Soluble proteome of liver from untreated female C57BL/6 mice (1 to 239 of 2155)

Livers were taken from female C57BL/6 mice kept on a normal diet. They served as untreated controls in a study of orally given proteoglycan extracted from salmon nasal cartilage. The tissue was homogenized in saline buffer, and the proteins in the supernatant were precipitated with acetone before digestion and data-independent mass spectrometry. The profile therefore reflects mainly the buffer-soluble proteins of the liver.

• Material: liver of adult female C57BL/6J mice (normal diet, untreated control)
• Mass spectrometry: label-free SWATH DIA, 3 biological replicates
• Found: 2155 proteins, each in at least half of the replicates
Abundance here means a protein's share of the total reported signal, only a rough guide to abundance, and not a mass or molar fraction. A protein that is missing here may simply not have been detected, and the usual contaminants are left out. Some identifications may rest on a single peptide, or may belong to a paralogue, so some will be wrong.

• Fabp1 (Fatty acid-binding protein, liver) [P12710]	12%
• Alb (Albumin) [P07724]	5.4%
• Mup1 (Major urinary protein 1) [P11588]	3.7%
• Rgn (Regucalcin) [Q64374]	3.6%
• Ddt (D-dopachrome decarboxylase) [O35215]	3%
• Rida (2-iminobutanoate/2-iminopropanoate deaminase) [P52760]	3%
• Arg1 (Arginase-1) [Q61176]	2.9%
• Prdx1 (Peroxiredoxin-1) [P35700]	2.7%
• Mup17 (Major urinary protein 17) [B5X0G2]	2.7%
• Sod1 (Superoxide dismutase [Cu-Zn]) [P08228]	2.7%
• Bhmt (Betaine--homocysteine S-methyltransferase 1) [O35490]	2.3%
• Mup2 (Major urinary protein 2) [P11589]	1.6%
• Fbp1 (Fructose-1,6-bisphosphatase 1) [Q9QXD6]	1.6%
• Sord (Sorbitol dehydrogenase) [Q64442]	1.5%
• Dbi (Acyl-CoA-binding protein) [P31786]	1%
• Nme1 (Nucleoside diphosphate kinase A) [P15532]	0.91%
• Prdx4 (Peroxiredoxin-4) [O08807]	0.78%
• Gpx1 (Glutathione peroxidase 1) [P11352]	0.65%
• Eno1 (Alpha-enolase) [P17182]	0.64%
• Txn (Thioredoxin) [P10639]	0.59%
• Glo1 (Lactoylglutathione lyase) [Q9CPU0]	0.48%
• Selenbp1 (Methanethiol oxidase) [P17563]	0.47%
• Uox (Uricase) [P25688]	0.45%
• Fah (Fumarylacetoacetase) [P35505]	0.45%
• Cat (Catalase) [P24270]	0.44%
• Hspa8 (Heat shock cognate 71 kDa protein) [P63017]	0.44%
• Ahcy (Adenosylhomocysteinase) [P50247]	0.41%
• Ptms (Parathymosin) [Q9D0J8]	0.39%
• Haao (3-hydroxyanthranilate 3,4-dioxygenase) [Q78JT3]	0.39%
• Hgd (Homogentisate 1,2-dioxygenase) [O09173]	0.36%
• Mdh2 (Malate dehydrogenase, mitochondrial) [P08249]	0.35%
• Actb/Actg1 (Actin, cytoplasmic 1) [P60710]	0.34%
• Nme2 (Nucleoside diphosphate kinase B) [Q01768]	0.34%
• Calm1/Calm2/Calm3 (Calmodulin-1) [P0DP26]	0.33%
• Ftl1 (Ferritin light chain 1) [P29391]	0.33%
• Pcbd1 (Pterin-4-alpha-carbinolamine dehydratase) [P61458]	0.32%
• Hspa5 (Endoplasmic reticulum chaperone BiP) [P20029]	0.31%
• Eef1a1 (Elongation factor 1-alpha 1) [P10126]	0.31%
• Atp5f1b (ATP synthase F(1) complex catalytic subunit beta, mitochondrial) [P56480]	0.29%
• Calr (Calreticulin) [P14211]	0.28%
• Hspe1 (10 kDa heat shock protein, mitochondrial) [Q64433]	0.28%
• Prdx6 (Peroxiredoxin-6) [O08709]	0.27%
• Adk (Adenosine kinase) [P55264]	0.26%
• Idh1 (Isocitrate dehydrogenase [NADP] cytoplasmic) [O88844]	0.25%
• Gsta3 (Glutathione S-transferase A3) [P30115]	0.24%
• Ctsb (Cathepsin B) [P10605]	0.24%
• Gapdh (Glyceraldehyde-3-phosphate dehydrogenase) [P16858]	0.24%
• Adh1 (Alcohol dehydrogenase 1) [P00329]	0.24%
• Mif (Macrophage migration inhibitory factor) [P34884]	0.24%
• Scp2 (Sterol carrier protein 2) [P32020]	0.23%
• Qdpr (Dihydropteridine reductase) [Q8BVI4]	0.23%
• Rps28 (Small ribosomal subunit protein eS28) [P62858]	0.23%
• Pbld2 (Phenazine biosynthesis-like domain-containing protein 2) [Q9CXN7]	0.23%
• Glul (Glutamine synthetase) [P15105]	0.23%
• Gstp1 (Glutathione S-transferase P 1) [P19157]	0.23%
• Dpys (Dihydropyrimidinase) [Q9EQF5]	0.22%
• Ces1f (Carboxylesterase 1F) [Q91WU0]	0.21%
• Hbb-b1 (Hemoglobin subunit beta-1) [P02088]	0.2%
• Suox (Sulfite oxidase, mitochondrial) [Q8R086]	0.2%
• Nherf1 (Na(+)/H(+) exchange regulatory cofactor NHE-RF1) [P70441]	0.19%
• Cox6b1 (Cytochrome c oxidase subunit 6B1) [P56391]	0.19%
• Ppib (Peptidyl-prolyl cis-trans isomerase B) [P24369]	0.18%
• Tpi1 (Triosephosphate isomerase) [P17751]	0.18%
• Uqcrh (Cytochrome b-c1 complex subunit 6, mitochondrial) [P99028]	0.18%
• Spr (Sepiapterin reductase) [Q64105]	0.18%
• Pklr (Pyruvate kinase PKLR) [P53657]	0.17%
• Pebp1 (Phosphatidylethanolamine-binding protein 1) [P70296]	0.17%
• Prdx2 (Peroxiredoxin-2) [Q61171]	0.17%
• Ppia (Peptidyl-prolyl cis-trans isomerase A) [P17742]	0.16%
• Echs1 (Enoyl-CoA hydratase, mitochondrial) [Q8BH95]	0.16%
• Acy3 (N-acyl-aromatic-L-amino acid amidohydrolase (carboxylate-forming)) [Q91XE4]	0.16%
• Ces2c (Acylcarnitine hydrolase) [Q91WG0]	0.16%
• H2ax (Histone H2AX) [P27661]	0.16%
• Aldh1l1 (Cytosolic 10-formyltetrahydrofolate dehydrogenase) [Q8R0Y6]	0.16%
• Arf5 (ADP-ribosylation factor 5) [P84084]	0.16%
• Mup3 (Major urinary protein 3) [P04939]	0.15%
• Ttr (Transthyretin) [P07309]	0.15%
• Aldh1a1 (Aldehyde dehydrogenase 1A1) [P24549]	0.15%
• Psma1 (Proteasome subunit alpha type-1) [Q9R1P4]	0.15%
• Aldh7a1 (Alpha-aminoadipic semialdehyde dehydrogenase) [Q9DBF1]	0.15%
• Gstz1 (Maleylacetoacetate isomerase) [Q9WVL0]	0.14%
• Aox3 (Aldehyde oxidase 3) [G3X982]	0.14%
• Gnmt (Glycine N-methyltransferase) [Q9QXF8]	0.14%
• Hpd (4-hydroxyphenylpyruvate dioxygenase) [P49429]	0.14%
• Ethe1 (Persulfide dioxygenase ETHE1, mitochondrial) [Q9DCM0]	0.14%
• Hnrnpa2b1 (Heterogeneous nuclear ribonucleoproteins A2/B1) [O88569]	0.14%
• Pgk1 (Phosphoglycerate kinase 1) [P09411]	0.14%
• Rpsa (Small ribosomal subunit protein uS2) [P14206]	0.14%
• Hacl1 (2-hydroxyacyl-CoA lyase 1) [Q9QXE0]	0.13%
• Acat2 (Acetyl-CoA acetyltransferase, cytosolic) [Q8CAY6]	0.13%
• Anxa5 (Annexin A5) [P48036]	0.13%
• Ak2 (Adenylate kinase 2, mitochondrial) [Q9WTP6]	0.13%
• Rps27a (Ubiquitin-ribosomal protein eS31 fusion protein) [P62983]	0.13%
• Eno2 (Gamma-enolase) [P17183]	0.13%
• Prdx5 (Peroxiredoxin-5, mitochondrial) [P99029]	0.12%
• Rplp2 (Large ribosomal subunit protein P2) [P99027]	0.12%
• Mrpl2 (Large ribosomal subunit protein uL2m) [Q9D773]	0.12%
• Got1 (Aspartate aminotransferase, cytoplasmic) [P05201]	0.12%
• Mdh1 (Malate dehydrogenase, cytoplasmic) [P14152]	0.12%
• Atp5pf (ATP synthase peripheral stalk subunit F6, mitochondrial) [P97450]	0.12%
• Rdx (Radixin) [P26043]	0.12%
• Eno3 (Beta-enolase) [P21550]	0.12%
• Fth1 (Ferritin heavy chain) [P09528]	0.12%
• Aldh6a1 (Methylmalonate-semialdehyde/malonate-semialdehyde dehydrogenase [acylating], mitochondrial) [Q9EQ20]	0.12%
• Hba (Hemoglobin subunit alpha) [P01942]	0.12%
• Fdx1 (Adrenodoxin, mitochondrial) [P46656]	0.12%
• Psap (Prosaposin) [Q61207]	0.12%
• Ctsd (Cathepsin D) [P18242]	0.12%
• Pter (N-acetyltaurine hydrolase) [Q60866]	0.12%
• Hagh (Hydroxyacylglutathione hydrolase, mitochondrial) [Q99KB8]	0.11%
• Decr1 (2,4-dienoyl-CoA reductase [(3E)-enoyl-CoA-producing], mitochondrial) [Q9CQ62]	0.11%
• Naca (Nascent polypeptide-associated complex subunit alpha, muscle-specific form) [P70670]	0.11%
• Eif5a (Eukaryotic translation initiation factor 5A-1) [P63242]	0.11%
• Msra (Mitochondrial peptide methionine sulfoxide reductase) [Q9D6Y7]	0.11%
• Arhgdia (Rho GDP-dissociation inhibitor 1) [Q99PT1]	0.11%
• Ttc36 (Tetratricopeptide repeat protein 36) [Q8VBW8]	0.11%
• Alad (Delta-aminolevulinic acid dehydratase) [P10518]	0.11%
• H4c1 (Histone H4) [P62806]	0.11%
• Lap3 (Cytosol aminopeptidase) [Q9CPY7]	0.11%
• H2bc7/H2bc14/H2bc3/… (Histone H2B type 1-F/J/L) [P10853]	0.11%
• Tbca (Tubulin-specific chaperone A) [P48428]	0.11%
• Hspd1 (60 kDa heat shock protein, mitochondrial) [P63038]	0.11%
• Khk (Ketohexokinase) [P97328]	0.11%
• Park7 (Parkinson disease protein 7 homolog) [Q99LX0]	0.11%
• Acaa1a (3-ketoacyl-CoA thiolase A, peroxisomal) [Q921H8]	0.11%
• Ptma (Prothymosin alpha) [P26350]	0.11%
• Ptgr3 (Prostaglandin reductase-3) [Q8BGC4]	0.11%
• Srsf6 (Serine/arginine-rich splicing factor 6) [Q3TWW8]	0.11%
• Ak3 (GTP:AMP phosphotransferase AK3, mitochondrial) [Q9WTP7]	0.11%
• Hadh (Hydroxyacyl-coenzyme A dehydrogenase, mitochondrial) [Q61425]	0.1%
• Pnpo (Pyridoxine-5'-phosphate oxidase) [Q91XF0]	0.1%
• Gchfr (GTP cyclohydrolase 1 feedback regulatory protein) [P99025]	0.1%
• Ywhae (14-3-3 protein epsilon) [P62259]	0.1%
• Cmbl (Carboxymethylenebutenolidase homolog) [Q8R1G2]	0.1%
• Akr1d1 (Aldo-keto reductase family 1 member D1) [Q8VCX1]	0.1%
• Mix23 (Protein MIX23) [Q8R3Q6]	0.099%
• Fkbp15 (FK506-binding protein 15) [Q6P9Q6]	0.098%
• Ppa1 (Inorganic pyrophosphatase) [Q9D819]	0.098%
• Lactb2 (Endoribonuclease LACTB2) [Q99KR3]	0.098%
• Psma7 (Proteasome subunit alpha type-7) [Q9Z2U0]	0.097%
• Atp5f1d (ATP synthase F(1) complex subunit delta, mitochondrial) [Q9D3D9]	0.097%
• Npc2 (NPC intracellular cholesterol transporter 2) [Q9Z0J0]	0.096%
• Gcsh (Glycine cleavage system H protein, mitochondrial) [Q91WK5]	0.094%
• Dlst (Dihydrolipoyllysine-residue succinyltransferase component of 2-oxoglutarate dehydrogenase complex, mitochondrial) [Q9D2G2]	0.094%
• Gsta2 (Glutathione S-transferase A2) [P10648]	0.093%
• Carhsp1 (Calcium-regulated heat stable protein 1) [Q9CR86]	0.093%
• Cox5a (Cytochrome c oxidase subunit 5A, mitochondrial) [P12787]	0.091%
• Acp1 (Low molecular weight phosphotyrosine protein phosphatase) [Q9D358]	0.091%
• Rpl31 (Large ribosomal subunit protein eL31) [P62900]	0.091%
• Mat1a (S-adenosylmethionine synthase isoform type-1) [Q91X83]	0.09%
• Grhpr (Glyoxylate reductase/hydroxypyruvate reductase) [Q91Z53]	0.09%
• Etfb (Electron transfer flavoprotein subunit beta) [Q9DCW4]	0.09%
• Ces1c (Carboxylesterase 1C) [P23953]	0.088%
• Ca3 (Carbonic anhydrase 3) [P16015]	0.088%
• Tmsb4x (Thymosin beta-4) [P20065]	0.087%
• Hpx (Hemopexin) [Q91X72]	0.087%
• Hint1 (Adenosine 5'-monophosphoramidase HINT1) [P70349]	0.086%
• Sfpq (Splicing factor, proline- and glutamine-rich) [Q8VIJ6]	0.086%
• Ripor2 (Rho family-interacting cell polarization regulator 2) [Q80U16]	0.086%
• Ces1d (Carboxylesterase 1D) [Q8VCT4]	0.085%
• Prdx3 (Thioredoxin-dependent peroxide reductase, mitochondrial) [P20108]	0.083%
• Rps21 (Small ribosomal subunit protein eS21) [Q9CQR2]	0.083%
• Rpl23a (Large ribosomal subunit protein uL23) [P62751]	0.082%
• Tf (Serotransferrin) [Q921I1]	0.082%
• Hnrnpa3 (Heterogeneous nuclear ribonucleoprotein A3) [Q8BG05]	0.081%
• Rpl12 (Large ribosomal subunit protein uL11) [P35979]	0.081%
• Psmb2 (Proteasome subunit beta type-2) [Q9R1P3]	0.081%
• Gstk1 (Glutathione S-transferase kappa 1) [Q9DCM2]	0.08%
• Tpm3 (Tropomyosin alpha-3 chain) [P21107]	0.08%
• Lypla1 (Acyl-protein thioesterase 1) [P97823]	0.08%
• Map4 (Microtubule-associated protein 4) [P27546]	0.08%
• Rpl30 (Large ribosomal subunit protein eL30) [P62889]	0.079%
• Acaa1b (3-ketoacyl-CoA thiolase B, peroxisomal) [Q8VCH0]	0.079%
• Pa2g4 (Proliferation-associated protein 2G4) [P50580]	0.078%
• Fkbp3 (Peptidyl-prolyl cis-trans isomerase FKBP3) [Q62446]	0.075%
• Dynll2 (Dynein light chain 2, cytoplasmic) [Q9D0M5]	0.075%
• Atox1 (Copper transport protein ATOX1) [O08997]	0.074%
• Rpl5 (Large ribosomal subunit protein uL18) [P47962]	0.074%
• Cth (Cystathionine gamma-lyase) [Q8VCN5]	0.074%
• Creg1 (Protein CREG1) [O88668]	0.074%
• Cct3 (T-complex protein 1 subunit gamma) [P80318]	0.074%
• Ncl (Nucleolin) [P09405]	0.073%
• Ces3a (Carboxylesterase 3A) [Q63880]	0.073%
• Adi1 (Acireductone dioxygenase) [Q99JT9]	0.072%
• Aldob (Fructose-bisphosphate aldolase B) [Q91Y97]	0.072%
• Q91V76 (Ester hydrolase C11orf54 homolog)	0.072%
• Snrpd3 (Small nuclear ribonucleoprotein Sm D3) [P62320]	0.071%
• H1-4 (Histone H1.4) [P43274]	0.071%
• Psma5 (Proteasome subunit alpha type-5) [Q9Z2U1]	0.07%
• Krit1 (Krev interaction trapped protein 1) [Q6S5J6]	0.069%
• Psme1 (Proteasome activator complex subunit 1) [P97371]	0.069%
• Aldh8a1 (2-aminomuconic semialdehyde dehydrogenase) [Q8BH00]	0.069%
• Tkt (Transketolase) [P40142]	0.069%
• Tcp1 (T-complex protein 1 subunit alpha) [P11983]	0.069%
• Cbr1 (Carbonyl reductase [NADPH] 1) [P48758]	0.068%
• Hmgb2 (High mobility group protein B2) [P30681]	0.068%
• Ran (GTP-binding nuclear protein Ran) [P62827]	0.068%
• Srsf7 (Serine/arginine-rich splicing factor 7) [Q8BL97]	0.068%
• Amdhd1 (Probable imidazolonepropionase) [Q9DBA8]	0.068%
• Rpl26 (Large ribosomal subunit protein uL24) [P61255]	0.068%
• Manf (Mesencephalic astrocyte-derived neurotrophic factor) [Q9CXI5]	0.067%
• Taldo1 (Transaldolase) [Q93092]	0.067%
• Sod2 (Superoxide dismutase [Mn], mitochondrial) [P09671]	0.067%
• Srsf1 (Serine/arginine-rich splicing factor 1) [Q6PDM2]	0.066%
• Pbld1 (Phenazine biosynthesis-like domain-containing protein 1) [Q9DCG6]	0.066%
• Plpbp (Pyridoxal phosphate homeostasis protein) [Q9Z2Y8]	0.065%
• Cycs (Cytochrome c, somatic) [P62897]	0.065%
• Nup85 (Nuclear pore complex protein Nup85) [Q8R480]	0.065%
• Acat1 (Acetyl-CoA acetyltransferase, mitochondrial) [Q8QZT1]	0.065%
• Dpyd (Dihydropyrimidine dehydrogenase [NADP(+)]) [Q8CHR6]	0.065%
• Hspa9 (Stress-70 protein, mitochondrial) [P38647]	0.065%
• St13 (Hsc70-interacting protein) [Q99L47]	0.064%
• Cnpy2 (Protein canopy homolog 2) [Q9QXT0]	0.064%
• Psma4 (Proteasome subunit alpha type-4) [Q9R1P0]	0.064%
• Ugdh (UDP-glucose 6-dehydrogenase) [O70475]	0.064%
• Gatd3 (Glutamine amidotransferase-like class 1 domain-containing protein 3, mitochondrial) [Q9D172]	0.063%
• Tst (Thiosulfate sulfurtransferase) [P52196]	0.062%
• Txn2 (Thioredoxin, mitochondrial) [P97493]	0.062%
• Hsd17b4 (Peroxisomal multifunctional enzyme type 2) [P51660]	0.062%
• S100a13 (Protein S100-A13) [P97352]	0.062%
• Gc (Vitamin D-binding protein) [P21614]	0.062%
• Gstm1 (Glutathione S-transferase Mu 1) [P10649]	0.061%
• Cdv3 (Protein CDV3) [Q4VAA2]	0.061%
• Nqo2 (Ribosyldihydronicotinamide dehydrogenase [quinone]) [Q9JI75]	0.061%
• Fau (Ubiquitin-like FUBI-ribosomal protein eS30 fusion protein) [P62862]	0.061%
• Dhdh (Trans-1,2-dihydrobenzene-1,2-diol dehydrogenase) [Q9DBB8]	0.061%
• Stip1 (Stress-induced-phosphoprotein 1) [Q60864]	0.06%
• Rack1 (Small ribosomal subunit protein RACK1) [P68040]	0.06%
• Cuta (Protein CutA) [Q9CQ89]	0.06%
• Srsf2 (Serine/arginine-rich splicing factor 2) [Q62093]	0.059%
• H3-5/H3c1/H3c2/… (Histone H3.3C) [P02301]	0.059%
• Ctsc (Dipeptidyl peptidase 1) [P97821]	0.059%
• Cox5b (Cytochrome c oxidase subunit 5B, mitochondrial) [P19536]	0.058%
• Asl (Argininosuccinate lyase) [Q91YI0]	0.057%
• Shmt1 (Serine hydroxymethyltransferase, cytosolic) [P50431]	0.057%
• Psmb4 (Proteasome subunit beta type-4) [P99026]	0.057%
• Cfl1 (Cofilin-1) [P18760]	0.057%
• Ndufab1 (Acyl carrier protein, mitochondrial) [Q9CR21]	0.057%
• Atp5f1e (ATP synthase F(1) complex subunit epsilon, mitochondrial) [P56382]	0.057%

The most intense proteins are classic hepatocyte cytosolic enzymes and carriers: liver fatty acid-binding protein, regucalcin, arginase-1, betaine-homocysteine methyltransferase and fructose-1,6-bisphosphatase. Albumin and major urinary proteins, which the liver makes for secretion, are also prominent. Because only the soluble fraction was analysed, membrane-bound proteins are likely under-represented relative to their true abundance in the tissue.